Title: Danio rerio ptgr1.1 (Prostaglandin reductase 1)

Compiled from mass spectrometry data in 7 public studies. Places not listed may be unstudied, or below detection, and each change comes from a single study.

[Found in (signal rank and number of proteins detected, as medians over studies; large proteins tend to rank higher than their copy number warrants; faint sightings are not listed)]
- testis [#140 of 1100 (1 study)]
- gastrointestinal tract [#220 of 1700 (1 study)]
- sperm [#390 of 4700 (1 study)]
- tectum and habenula [#190 of 720 (1 study)]
- telencephalon [#310 of 700 (1 study)]
- liver [#780 of 3000 (2 studies, 340 to 1200)]
- medulla oblongata [#370 of 580 (1 study)]
- embryo [#840 of 1500 (1 study)]
- PAC2 cells [#2500 of 6400 (1 study)]